Title: Phyhip – Phytanoyl-CoA hydroxylase-interacting protein in Rattus norvegicus [Q568Z9]

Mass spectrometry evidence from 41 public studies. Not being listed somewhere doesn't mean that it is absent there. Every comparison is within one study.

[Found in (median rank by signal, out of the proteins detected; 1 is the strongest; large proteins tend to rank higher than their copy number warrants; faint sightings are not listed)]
cerebellum molecular layer | #310 of 5100 (1 study)
frontal cortex | #450 of 5800 (2 studies, 150 to 760)
nucleus accumbens | #490 of 5900 (2 studies, 420 to 570)
hippocampus | #420 of 4000 (11 studies, middle half 330 to 600)
cerebral cortex | #480 of 3900 (1 study)
cerebellar white matter | #580 of 4900 (1 study)
medial prefrontal cortex | #550 of 4500 (1 study)
neocortex | #470 of 3300 (1 study)
brain | #480 of 3200 (9 studies, middle half 440 to 810)
lateral septum | #640 of 3800 (1 study)
medial amygdala | #850 of 4500 (1 study)
visual cortex | #660 of 1900 (1 study)
spinal cord | #1800 of 6200 (3 studies, 800 to 2100)
heart | #2600 of 5500 (2 studies, 730 to 4400)
neurointermediate lobe of pituitary | #3200 of 7400 (2 studies, 3000 to 3300)
trigeminal ganglion | #2900 of 4800 (1 study)

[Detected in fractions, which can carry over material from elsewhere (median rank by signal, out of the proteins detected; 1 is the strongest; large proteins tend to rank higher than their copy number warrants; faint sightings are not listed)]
prefrontal cortex, synaptosomes | #340 of 1800 (1 study)
prefrontal cortex, cytosol | #290 of 1200 (2 studies, 270 to 310)
striatum, membranes | #490 of 2400 (1 study)
frontal cortex, synaptosomes | #1100 of 6700 (1 study)

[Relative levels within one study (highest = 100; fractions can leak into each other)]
brain 100

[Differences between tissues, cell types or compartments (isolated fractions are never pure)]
synaptic vesicle fraction vs synaptosome fraction — Rattus norvegicus brain — 13-fold lower (n=3)
brain vs liver — Rattus norvegicus — quantified only in brain (n=3)
liver vs brain — Rattus norvegicus — quantified only in brain (n=8, technical repeats)